At4g13200 (Uncharacterized protein At4g13200, chloroplastic), Arabidopsis thaliana

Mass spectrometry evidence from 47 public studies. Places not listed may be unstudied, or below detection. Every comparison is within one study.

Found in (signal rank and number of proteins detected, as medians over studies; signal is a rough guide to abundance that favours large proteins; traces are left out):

seed [#630 of 7800 (1 study)]
dry seed [#860 of 2800 (1 study)]
leaf [#1000 of 3000 (9 studies, middle half 880 to 1300)]
rosette [#1600 of 4600 (2 studies, 1400 to 1700)]
seedling [#1600 of 4500 (14 studies, middle half 1300 to 1600)]
shoot [#1600 of 4100 (6 studies, 300 to 2900)]
seedling (Arabidopsis thaliana with Actinacidiphila bryophytorum) [#1500 of 2400 (1 study)]
seedling (Arabidopsis thaliana with Actinacidiphila cocklensis) [#1600 of 2400 (1 study)]
leaf epidermis [#2000 of 3700 (1 study)]
whole plant [#2300 of 4600 (5 studies, 630 to 2500)]
cell suspension culture [#2500 of 4800 (1 study)]
leaf epidermis (Arabidopsis thaliana with Fusarium graminearum) [#2400 of 3600 (1 study)]
root [#2900 of 4500 (3 studies, 1600 to 3000)]

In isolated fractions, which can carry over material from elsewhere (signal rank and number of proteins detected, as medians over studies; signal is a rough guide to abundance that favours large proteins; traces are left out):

shoot, thylakoids [#200 of 2600 (1 study)]
leaf, thylakoid membranes [#240 of 1600 (2 studies, 190 to 300)]
seed, polysomes [#590 of 5300 (1 study)]
chloroplasts [#610 of 3700 (1 study)]
seed, monosomes [#1200 of 6300 (1 study)]

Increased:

iron deficiency vs control [rosette leaves of hydroponically grown Arabidopsis thaliana Col-0 plants]: 1.6x (n=4)
light-grown vs dark-grown [Arabidopsis thaliana cell suspension cultures]: 1.7x (n=4)
nitrogen starvation vs control with nitrogen, in atg5 knockout [Arabidopsis thaliana plants]: 1.7x (n=4)

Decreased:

gun1-101 clpc1 double mutant (20 days) vs wild type (11 days) [seedlings of Arabidopsis thaliana Col-0]: 2.3x (n=3)
150 mM NaCl for 2 days vs untreated, in Col-0 [seedlings of Arabidopsis thaliana Col-0]: 1.5x (n=3)
lincomycin vs untreated, in gun1-102 mutant [6-day-old Arabidopsis thaliana gun1-102 mutant seedlings]: 4.5x (n=3)
carbon starvation vs control with carbon [Arabidopsis thaliana Col-0 plants]: 2x (n=4)
carbon starvation vs control with carbon, in atg5 knockout [Arabidopsis thaliana plants]: 2.9x (n=4)
carbon starvation vs control with carbon, in atg8 nine-gene mutant [Arabidopsis thaliana plants]: 2.5x (n=4)

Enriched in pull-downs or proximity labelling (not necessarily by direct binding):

Tic22-TurboID vs no TurboID, Col-0, normal light [streptavidin pull-downs of biotinylated proteins from leaves of Arabidopsis thaliana plants]: 17x (n=3)